SF3B2 SAP domain-containing protein, Cavia porcellus

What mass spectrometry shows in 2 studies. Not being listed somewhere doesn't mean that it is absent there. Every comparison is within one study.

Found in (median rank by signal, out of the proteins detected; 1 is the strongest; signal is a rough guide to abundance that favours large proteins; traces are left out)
* retina [#390 of 6600 (1 study)]
* sclera [#600 of 6100 (1 study)]
* choroid [#730 of 6700 (1 study)]

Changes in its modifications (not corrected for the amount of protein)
* S343 phosphorylation (XP_003468132.1): SB p38 inhibitor treatment vs no inhibitor, both in aortic constriction plus isoproterenol heart failure, in left ventricle free wall of guinea pig hearts: 1.5x lower (n=4)